**Regulator of Ty1 transposition protein 103 (RTT103), Saccharomyces cerevisiae**

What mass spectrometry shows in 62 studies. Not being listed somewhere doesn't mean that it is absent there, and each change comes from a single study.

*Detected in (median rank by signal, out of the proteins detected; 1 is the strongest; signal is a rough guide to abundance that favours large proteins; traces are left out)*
colonies; #1100 of 2500 (1 study)
cultured cells; #1600 of 3500 (56 studies, middle half 1200 to 1900)
meiotic cells; #1700 of 2600 (1 study)

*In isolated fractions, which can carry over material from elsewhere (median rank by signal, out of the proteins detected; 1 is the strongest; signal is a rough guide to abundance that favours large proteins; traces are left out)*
cultured cells, 78,000 g pellet; #660 of 2800 (1 study)

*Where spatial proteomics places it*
nucleus; yeast cells

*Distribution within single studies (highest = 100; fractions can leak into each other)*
fractions of cultured cells: 100 kDa filter retentate 100, 30 kDa filter retentate 31, 50 kDa filter retentate 23
fractions of cultured cells: 78,000 g pellet 100, 1,000 g pellet 38, 24,000 g pellet 36, cytosol 29, down to 6,000 g pellet 12

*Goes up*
10 h vs 0 h in sporulation medium — diploid SK1 budding yeast cells — 2× (n=3)

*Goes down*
nitrogen limitation (C/N 30) vs carbon limitation — Saccharomyces cerevisiae chemostat cultures at dilution rate 0.2 per hour — 1.5× (n=2)
nitrogen limitation (C/N 50) vs carbon limitation — Saccharomyces cerevisiae chemostat cultures at dilution rate 0.2 per hour — 1.7× (n=2)

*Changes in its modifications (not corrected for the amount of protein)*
S136 phosphorylation (Q05543): 8 days of starvation vs exponential growth, both untreated — Saccharomyces cerevisiae cells grown in SD medium — quantified only in day 8 untreated (n=3)
S297 phosphorylation (Q05543): nocodazole mitotic arrest (90 min) vs early S-phase (30 min) after release from G1 — W303 Saccharomyces cerevisiae cells synchronized in G1 with alpha factor and released — 2.6× higher (n=3)
S297 phosphorylation (Q05543): nitrogen starvation vs exponential growth, wild type — Saccharomyces cerevisiae wild-type cells grown in synthetic dextrose complete medium — 1.6× lower (n=6)
S319 phosphorylation (Q05543): 8 days of starvation vs exponential growth, both untreated — Saccharomyces cerevisiae cells grown in SD medium — quantified only in day 8 untreated (n=3)